KIF3C (Kinesin-like protein KIF3C) in Homo sapiens

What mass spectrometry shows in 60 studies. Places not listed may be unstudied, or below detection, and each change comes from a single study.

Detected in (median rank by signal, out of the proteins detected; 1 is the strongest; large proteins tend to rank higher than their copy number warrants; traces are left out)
• iPSC-derived neural stem cells  #560 of 1500 (1 study)
• KCNR cells  #1600 of 8700 (1 study)
• MAST109 cells  #1700 of 8700 (1 study)
• iPSC-derived neural stem cells (Homo sapiens with Dengue virus)  #750 of 1500 (1 study)
• SW620 cells  #2100 of 7900 (1 study)
• iPSC-derived neural stem cells (Homo sapiens with Zika virus)  #920 of 1500 (1 study)
• Mast97 cells  #2400 of 8700 (1 study)
• testis  #1300 of 2000 (1 study)
• hCMEC/D3 cells  #1700 of 3200 (1 study)
• HFFF2 cells  #2500 of 6700 (1 study)
• PSN1 cells  #3100 of 8900 (1 study)
• prefrontal cortex  #3100 of 8500 (1 study)
• pericytes (Homo sapiens with Severe acute respiratory syndrome coronavirus 2)  #2800 of 6500 (1 study)
• pericytes (Homo sapiens with Human immunodeficiency virus 1 with Severe acute respiratory syndrome coronavirus 2)  #3000 of 6500 (1 study)
• pericytes  #3400 of 6500 (1 study)
• low-grade serous ovarian carcinoma cell lines  #3200 of 5500 (1 study)
• HAP1 cells  #4000 of 8300 (2 studies, 3600 to 4300)
• K029A cells  #3500 of 6600 (1 study)
• SK-MEL-28 cells  #4600 of 11000 (1 study)
• coronary artery smooth muscle cells  #2800 of 4000 (1 study)
• BT-549 cells  #3900 of 7500 (1 study)
• SK-MEL-239 cells  #3100 of 4700 (1 study)
• colon cancer cells  #3700 of 6100 (1 study)
• A549 cells  #4000 of 6900 (4 studies, 3000 to 4900)
• cortical organoids  #3600 of 5500 (2 studies, 3300 to 3800)
• germinal vesicle oocytes  #3700 of 6000 (1 study)
• NB1 cells  #4000 of 6700 (1 study)
• embryoid bodies  #4800 of 9500 (1 study)
• astrocytes (Homo sapiens with Severe acute respiratory syndrome coronavirus 2)  #3800 of 5600 (1 study)
• astrocytes (Homo sapiens with Human immunodeficiency virus 1 with Severe acute respiratory syndrome coronavirus 2)  #3800 of 5600 (1 study)
• A-498 cells  #4400 of 7400 (1 study)
• urothelial cells (Homo sapiens with BK polyomavirus)  #4500 of 7500 (1 study)
• urothelial cells  #4500 of 7500 (1 study)
• HCT116 cells  #4500 of 7400 (1 study)
• SH-SY5Y cells  #5000 of 9000 (4 studies, 2200 to 6400)
• HEK293T cells  #4400 of 7000 (2 studies, 3900 to 4900)
• D283 Med cells  #5400 of 9600 (1 study)
• A549 cells (Homo sapiens with Simian adenovirus Y25 with Severe acute respiratory syndrome coronavirus 2)  #4400 of 6400 (1 study)
• HFFF-TERT fibroblasts (Homo sapiens with human cytomegalovirus)  #4800 of 7300 (1 study)
• induced neurons  #5000 of 7800 (2 studies, 3300 to 6600)
• renal proximal tubular epithelial cells  #4900 of 7500 (1 study)
• HFFF2 cells (Homo sapiens with Human betaherpesvirus 5)  #4700 of 6800 (1 study)
• embryonic stem cells  #5400 of 8900 (3 studies, 4000 to 5500)
• renal proximal tubular epithelial cells (Homo sapiens with BK polyomavirus)  #5000 of 7500 (1 study)
• induced pluripotent stem cells  #5000 of 7200 (1 study)
• valve interstitial cells  #5200 of 7600 (1 study)
• kidney tubular epithelial cells  #6400 of 9200 (1 study)
• MDA-MB-468 cells  #7100 of 11000 (1 study)

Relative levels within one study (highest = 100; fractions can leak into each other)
• MDA-MB-157 cells 100, BT-20 cells 69, SUM149PT cells 63, HCC1143 cells 63, down to HCC38 cells 38
• NALM-16 cells 100, CCRF-HSB-2 cells 94, KARPAS-45 cells 82, TALL-104 cells 76, down to CCRF-SB cells 24
• fractions of HEK293T cells: microsomes 100, whole 72, SEC61b-positive ER membrane vesicles 46

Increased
• human A549 lung adenocarcinoma cells | bleomycin (60 ug/mL, 72 h) vs DMSO control | 1.7x (n=5)
• 10-week cortical organoids differentiated from human induced pluripotent stem cells vs human induced pluripotent stem cells (UCLiOO017-A-1 line) | cortical organoids (IDMA medium) vs undifferentiated iPSCs | 2x (n=3)
• human HFFF-TERT fibroblasts | MG132 (from 2 h after infection) vs no MG132, in vaccinia virus infection at 12 h | 1.6x (n=3)
• human iPSC-derived cells carrying doxycycline-inducible NGN2, cultured feeder-free | day 7 of neuronal induction vs undifferentiated iPSCs | 1.6x (n=3)
• human iPSC-derived cells carrying doxycycline-inducible NGN2, cultured feeder-free | day 14 of neuronal induction vs undifferentiated iPSCs | 2.6x (n=3)
• human KOLF2.1J iPSCs differentiated into neurons in culture | day 21 of neuronal differentiation vs undifferentiated iPSCs | 1.6x (n=5)
• human KOLF2.1J iPSCs differentiated into neurons in culture | day 28 of neuronal differentiation vs undifferentiated iPSCs | 2.2x (n=5)
• early-stage non-small cell lung cancer tumours | large cell neuroendocrine carcinoma vs adenocarcinoma | 1.5x (n=10)
• human NB1 neuroblastoma cells | ALKAL2 with lorlatinib vs ALKAL2 alone, 24 h | 2.9x (n=2)
• human SW620 colorectal adenocarcinoma cells vs human SW480 colorectal adenocarcinoma cells | SW620 vs SW480 cells | 1.5x (n=3)

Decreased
• human A375 melanoma cells | riboflavin-deficient vs 1 µM riboflavin medium, 144 h | 1.5x (n=5)
• human A549 lung adenocarcinoma cells | dexamethasone (1 µM, 48 h) vs untreated | 2.6x (n=4)
• induced hepatocytes differentiated from human iPSCs in culture vs human induced pluripotent stem cells | induced hepatocytes vs iPSCs, both control | quantified only in iPSC control (n=5)
• H9 human embryonic stem cells differentiating into induced neurons by NGN2 induction | day 1 vs day 0 of neuronal differentiation | 1.3x (n=2)
• H9 human embryonic stem cells differentiating into induced neurons by NGN2 induction | day 4 vs day 0 of neuronal differentiation | 1.4x (n=2)
• human iPSC-derived cardiomyocytes | day 60 vs day 5 of maturation, wild type | 5.5x (n=3)
• human iPSC-derived (KOLF2.1J) neurons differentiated for 21 days | H1N1 (MOI 5, 48 h) vs mock infection | 1.5x (n=3)
• human Ff-I01 iPSCs differentiated into hepatocyte-like cells in 2D culture | day 9 of differentiation vs day 0 iPSCs | 2.2x (n=3)
• human Ff-I01 iPSCs differentiated into hepatocyte-like cells in 2D culture | day 11 of differentiation vs day 0 iPSCs | 3.4x (n=3)
• human Ff-I01 iPSCs differentiated into hepatocyte-like cells in 2D culture | day 13 of differentiation vs day 0 iPSCs | 4.4x (n=3)
• human Ff-I01 iPSCs differentiated into hepatocyte-like cells in 2D culture | day 21 of differentiation vs day 0 iPSCs | 5.6x (n=3)
• human MCF-7 breast cancer cells FACS-sorted from 3D spheroids | co-culture with neural progenitor cells vs spheroids alone | 1.3x (n=4)
• human NB1 neuroblastoma cells | ALKAL2 (24 h) vs untreated | 2.2x (n=2)
• human U251 glioblastoma cells under continuous temozolomide treatment | temozolomide for 6 days vs untreated | 1.8x (n=5)
• human VCaP prostate cancer cells after 2 days in hormone-deprived medium | 1 nM R1881 for 28 h vs DMSO | 1.5x (n=3)

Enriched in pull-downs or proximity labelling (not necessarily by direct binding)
• anti-FLAG pull-downs from human HEK293T cells | Flag-YTHDC1 pull-down vs empty vector pull-down | quantified only in YTHDC1 WT (n=3)

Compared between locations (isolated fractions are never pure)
• human HEK293T cells expressing cleavable epitope-tagged SEC61b | microsomes vs cell lysate | 1.3x higher (n=3)

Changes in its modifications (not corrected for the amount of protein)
• S480 phosphorylation (O14782): human retinal pigment epithelial cells | okadaic acid vs untreated | 3x higher (n=3)
• S766 phosphorylation (O14782): human cardiac myocytes (HCM) in culture | 10% serum (10 min) vs untreated | 36x lower (n=4)